## Bacillus subtilis brxA Bacilliredoxin BrxA

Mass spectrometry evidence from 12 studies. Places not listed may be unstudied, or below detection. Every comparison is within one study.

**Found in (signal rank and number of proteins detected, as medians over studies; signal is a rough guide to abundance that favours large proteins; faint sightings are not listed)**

• cultured cells — #370 of 1700 (8 studies, middle half 340 to 590)
• pellicle biofilm — #480 of 2500 (1 study)
• spores — #550 of 1500 (2 studies, 470 to 630)
• spores and germinating cells — #570 of 1500 (1 study)

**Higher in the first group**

• 3% ethanol (60 min) vs untreated [Bacillus subtilis PY79 wild-type cells]: 1.9× (n=3)
• 3% ethanol (60 min) vs untreated, in stressosome deletion strain [Bacillus subtilis PY79 cells with clean deletion of rsbRA-rsbS and all other stressosome components]: 2× (n=3)
• 3% ethanol (60 min) vs untreated, in rsbRA/rsbS stop-codon strain [Bacillus subtilis PY79 cells with stop codons in rsbRA and rsbS and deletion of other stressosome components]: 1.7× (n=3)
• 30 min at 54 °C vs before heat shock, ymcA deletion [Bacillus subtilis cultures grown in LB medium at 37 °C]: 4× (n=3)

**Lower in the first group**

• transition phase vs late exponential phase, ymcA deletion [Bacillus subtilis 168 cells grown in LB]: 1.7× (n=4)